== Recovery after heat shock versus control: crude chromatin fraction of human HEK293 cells (rows 1–349 of 699) ==

Human HEK293 cells were heat shocked and then allowed to recover at normal temperature, or were left untreated. A crude chromatin fraction was prepared from each. This comparison shows which changes in the chromatin-associated proteome are present after recovery from heat shock. Cells were labelled with stable-isotope amino acids so that the conditions could be mixed and compared directly.

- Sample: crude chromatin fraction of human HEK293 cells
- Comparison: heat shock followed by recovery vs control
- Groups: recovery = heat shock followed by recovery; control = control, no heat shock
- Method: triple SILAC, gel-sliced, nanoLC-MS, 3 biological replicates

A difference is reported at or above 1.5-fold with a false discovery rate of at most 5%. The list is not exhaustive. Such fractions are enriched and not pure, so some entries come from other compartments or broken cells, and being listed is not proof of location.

Of 2932 proteins compared, 661 were higher and 38 lower in “recovery” than in “control”.

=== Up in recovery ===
Symbol	Factor	Consistent replicates
DNPH1	11x	2/2
NUDT1	9.9x	2/2
CDKN2A/CDKN2B	9.1x	3/3
AKT2	8.4x	3/3
MMACHC	8.1x	2/2
ANP32E	7.6x	3/3
LIG1	7.5x	2/2
MAGEF1	7.4x	3/3
DESI1	7.3x	2/2
ASF1B	6.9x	2/2
DNAJB1	6.7x	3/3
SUMO2	6.6x	3/3
TYMS	6.4x	3/3
HPF1	6.3x	3/3
RRN3	6.3x	3/3
IDI1	6.2x	3/3
PSMA3	6x	3/3
ANXA5	5.9x	3/3
UBLCP1	5.9x	2/2
SNUPN	5.7x	2/2
NABP2/NABP1	5.6x	2/2
SKP2	5.5x	3/3
IFT25	5.4x	2/2
SNX3	5.3x	3/3
ARL2BP	5.3x	2/2
PSMA5	5.3x	3/3
FDPS	5.2x	3/3
PPM1G	5.2x	3/3
PSMB2	5.2x	3/3
PSMB5	5.1x	3/3
RBM12	5.1x	3/3
FAIM	5.1x	3/3
UBE2S	5.1x	3/3
UBE2E1/UBE2E2/UBE2E3	5.1x	3/3
COPS6	5x	3/3
PSMB1	5x	3/3
AK6	4.9x	3/3
ZNG1A/ZNG1E	4.9x	2/2
PSMA4	4.9x	3/3
ASB6	4.8x	3/3
PSMB6	4.8x	3/3
CKB	4.8x	3/3
TIPRL	4.8x	3/3
DCUN1D5	4.8x	3/3
SRM	4.7x	3/3
UBTF	4.7x	3/3
OTUB1	4.7x	3/3
UBE2T	4.7x	3/3
DUS3L	4.7x	2/2
ZNF451	4.7x	3/3
DHFR	4.7x	3/3
CAPNS1	4.6x	3/3
PSMA1	4.6x	3/3
TRIM65	4.6x	3/3
COMMD4	4.6x	2/2
FEN1	4.6x	3/3
RIMOC1	4.5x	2/2
QRICH1	4.5x	3/3
POMP	4.5x	2/2
TBCB	4.5x	3/3
PSMC5	4.5x	3/3
PNP	4.5x	3/3
DUSP9	4.4x	2/2
PSMB3	4.4x	3/3
IPO8	4.4x	3/3
USP48	4.4x	3/3
POP4	4.4x	3/3
SULT1A1/SULT1A2	4.4x	3/3
HPRT1	4.4x	3/3
PSMA2	4.3x	3/3
PSMD7	4.3x	3/3
SNX4	4.3x	2/2
UBA2	4.3x	3/3
PSMB4	4.3x	3/3
COPS7A	4.2x	3/3
PAFAH1B3	4.2x	3/3
SMG9	4.2x	2/2
CDK1	4.2x	3/3
PSMD13	4.2x	3/3
PSMC4	4.2x	3/3
NOSIP	4.1x	3/3
AAMP	4.1x	3/3
ZNHIT6	4.1x	2/2
PSMD8	4x	3/3
NTHL1	4x	2/2
RIC8A	4x	3/3
DDX55	4x	3/3
SLC4A1AP	4x	2/2
VRK1	4x	3/3
MPI	4x	2/2
CCDC97	4x	3/3
ERCC1	4x	2/2
PSMD10	4x	3/3
RPP38	3.9x	3/3
CDC7	3.9x	3/3
ARMT1	3.9x	3/3
PSMD2	3.9x	3/3
IPO4	3.9x	3/3
PSMC6	3.9x	3/3
DOHH	3.9x	3/3
PSMC2	3.9x	3/3
SSU72	3.9x	3/3
DFFB	3.9x	2/2
UBXN1	3.9x	2/2
USP11	3.9x	3/3
THAP11	3.9x	3/3
NUDCD2	3.8x	2/2
PSMA7	3.8x	3/3
TRAPPC1	3.8x	2/2
UCHL5	3.8x	3/3
BRAT1	3.8x	3/3
ERCC6	3.8x	2/2
GSTM3	3.8x	3/3
MAPK14	3.8x	3/3
GPS1	3.8x	3/3
PSMB7	3.8x	3/3
TPT1	3.8x	3/3
PSMD11	3.7x	3/3
NAE1	3.7x	2/2
POP5	3.7x	2/2
PFN2	3.6x	2/2
PSMD12	3.6x	3/3
YY1	3.6x	3/3
EYA3	3.6x	2/2
SMARCAD1	3.6x	3/3
ZNF146	3.6x	3/3
NET1	3.6x	2/2
SUPT16H	3.6x	3/3
PRDX6	3.6x	3/3
SIVA1	3.6x	2/2
GABPA	3.6x	3/3
MLF2	3.6x	3/3
NPM3	3.5x	3/3
SSRP1	3.5x	3/3
ZGPAT	3.5x	3/3
TIMELESS	3.5x	3/3
JMJD6	3.5x	3/3
WRN	3.5x	3/3
TELO2	3.5x	3/3
BLM	3.5x	3/3
MLH1	3.5x	3/3
DNAJB6	3.5x	3/3
VPS25	3.5x	3/3
POLD2	3.5x	3/3
ADI1	3.4x	2/2
TRUB1	3.4x	3/3
ELAC2	3.4x	3/3
NSUN2	3.4x	3/3
POP7	3.4x	3/3
ENOPH1	3.4x	2/2
PDCD2	3.4x	3/3
TTLL12	3.4x	3/3
USP22/USP27X	3.4x	3/3
CHD8	3.4x	3/3
PSMD6	3.4x	3/3
PTGES3	3.4x	3/3
PSMD3	3.4x	3/3
UBA1	3.4x	3/3
PCF11	3.4x	2/2
PHF8	3.4x	3/3
RRM2	3.4x	2/2
RNASEH2C	3.3x	2/2
DNAAF5	3.3x	3/3
GTF2B	3.3x	2/2
BRF1	3.3x	2/2
CDC73	3.3x	3/3
STAT3	3.3x	3/3
TSPYL2	3.3x	2/2
CENPM	3.3x	3/3
CLIC1	3.3x	2/2
STAT1	3.3x	3/3
AKR1A1	3.3x	3/3
TDG	3.3x	2/2
AASDHPPT	3.3x	3/3
TAF9B/TAF9	3.3x	2/2
POLD1	3.3x	3/3
UHRF1	3.3x	3/3
ARHGAP19	3.2x	2/2
PSMA6	3.2x	3/3
MAD2L1	3.2x	3/3
SH3GLB1	3.2x	2/2
NELFA	3.2x	3/3
TSNAX	3.2x	3/3
RAD51C	3.2x	3/3
DRG2	3.2x	3/3
ACBD6	3.2x	2/2
FANCD2	3.2x	3/3
EIF3K	3.2x	3/3
NELFCD	3.2x	3/3
PNMA2	3.2x	3/3
UCK2	3.1x	3/3
IRF2BP1	3.1x	3/3
TRAPPC5	3.1x	3/3
CPNE1	3.1x	3/3
NUDCD1	3.1x	3/3
ECT2	3.1x	2/2
MKI67	3.1x	3/3
DHX34	3.1x	2/2
RPP30	3.1x	3/3
BRD2	3.1x	3/3
OGFOD1	3.1x	3/3
RTF2	3.1x	3/3
AMMECR1	3x	3/3
PSMD4	3x	3/3
HELLS	3x	3/3
ATAD5	3x	3/3
LTV1	3x	3/3
TDP1	3x	2/2
SNAPC1	3x	3/3
USP28	3x	2/2
PMVK	3x	3/3
TDP2	3x	2/2
HTATSF1	3x	3/3
NSUN5	3x	3/3
GIPC1	3x	3/3
ARMC6	3x	3/3
GTF2H2C/GTF2H2	3x	3/3
TBCE	2.9x	3/3
PUS1	2.9x	3/3
MCM10	2.9x	3/3
CD2BP2	2.9x	3/3
FIGNL1	2.9x	3/3
GTF3C3	2.9x	3/3
GTF2I	2.9x	3/3
KRI1	2.9x	3/3
PBK	2.9x	3/3
MAPRE2	2.9x	3/3
UBE2D3/UBE2D2	2.9x	2/2
DSTN	2.9x	3/3
KIF4A/KIF4B	2.9x	3/3
TSR1	2.9x	3/3
RNASEH2B	2.9x	3/3
MORC2	2.9x	3/3
TRMT112	2.9x	3/3
KIF2C	2.9x	3/3
AKT1	2.9x	3/3
NONO	2.9x	3/3
INTS11	2.9x	3/3
UBR5	2.9x	3/3
RIOX2	2.9x	3/3
DENND10/DENND10P1	2.8x	2/2
PEG10	2.8x	3/3
KDM3B	2.8x	3/3
LDHB	2.8x	3/3
SCML2	2.8x	3/3
USP3	2.8x	3/3
SCML1	2.8x	3/3
RBM41	2.8x	2/2
DUS1L	2.8x	3/3
BANP	2.8x	2/2
SUPT4H1	2.8x	2/2
UNG	2.8x	2/2
PPP2R1B	2.8x	3/3
RPAP1	2.8x	2/2
VRK3	2.8x	2/2
LRWD1	2.8x	3/3
RRP1B	2.8x	3/3
PSMG1	2.8x	3/3
ACTR8	2.8x	3/3
DDX23	2.8x	3/3
SLX9	2.8x	3/3
LEO1	2.8x	3/3
PTPN9	2.7x	3/3
CACUL1	2.7x	2/2
TRIP13	2.7x	3/3
NUB1	2.7x	3/3
ERCC4	2.7x	2/2
XRCC1	2.7x	3/3
ABCF3	2.7x	2/2
CHTF18	2.7x	3/3
HMCES	2.7x	2/2
DNAJC7	2.7x	3/3
NOM1	2.7x	3/3
MSH6	2.7x	3/3
LRRC41	2.7x	3/3
DDX52	2.7x	3/3
PSMC1	2.7x	3/3
SETDB1	2.7x	2/2
INTS6	2.7x	2/2
MED24	2.7x	2/2
ELOA	2.7x	3/3
FIRRM	2.7x	3/3
SNF8	2.7x	2/2
CHD1L	2.7x	3/3
ARL1	2.7x	3/3
SAMHD1	2.6x	3/3
BLVRA	2.6x	3/3
PSMC3	2.6x	3/3
FANCI	2.6x	3/3
TRMT5	2.6x	3/3
PPIA	2.6x	3/3
CWF19L1	2.6x	3/3
CTNNBL1	2.6x	3/3
LIN9	2.6x	2/2
NPM1	2.6x	3/3
INTS5	2.6x	3/3
TRAPPC2B/TRAPPC2	2.6x	2/2
KPNA2	2.6x	3/3
MAGED2	2.6x	3/3
DIS3	2.6x	3/3
GDPGP1	2.6x	2/2
SAP30	2.6x	2/2
PFN1	2.6x	3/3
BTAF1	2.6x	3/3
FAM50A	2.6x	3/3
CDK5	2.6x	3/3
INTS3	2.5x	3/3
INTS7	2.5x	3/3
FLYWCH1	2.5x	2/2
YEATS2	2.5x	3/3
APTX	2.5x	3/3

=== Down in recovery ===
Gene name	Factor	Consistent replicates
SHROOM3	4.4x	2/2
GTPBP10	2.8x	2/2
EMG1	2.7x	3/3
DAD1	2.4x	2/2
NAT10	2.3x	3/3
DDX28	2.1x	3/3
LGALS3BP	2.1x	3/3
LACTB	2x	3/3
LLPH	1.8x	3/3
EXT2	1.8x	2/2
EXOSC7	1.8x	3/3
EXOSC8	1.8x	3/3
POLRMT	1.7x	3/3
FEM1B	1.7x	2/2
HADHB	1.7x	3/3
KLHL15	1.7x	3/3
MYO19	1.7x	3/3
ADARB2	1.7x	2/2
EXOSC9	1.6x	3/3
TWNK	1.6x	2/2
CLPB	1.6x	3/3
SLC39A10	1.6x	2/2
SIPA1L2	1.6x	3/3
FNDC3A	1.6x	3/3
FOXRED1	1.6x	3/3
ADD1	1.6x	3/3
ADNP2	1.6x	3/3
PIK3C2A	1.6x	3/3
PIK3R2	1.6x	2/2
P4HB	1.5x	3/3
BZW2	1.5x	3/3
SYNE2	1.5x	3/3
GBF1	1.5x	2/2
EXOSC2	1.5x	3/3
SACS	1.5x	2/2
IQGAP3	1.5x	3/3
FAR2	1.5x	2/2
EXOSC4	1.5x	3/3

Among the strongest gains after recovery are NUDT1, DNPH1, CDKN2A and proteasome subunits. The heat-inducible co-chaperone DNAJB1 is also higher. Several RNA exosome subunits (EXOSC4, EXOSC7, EXOSC8, EXOSC9) and mitochondrial proteins such as POLRMT, TWNK and CLPB are lower. Because the fraction is crude, insoluble protein aggregates can contribute to the gains.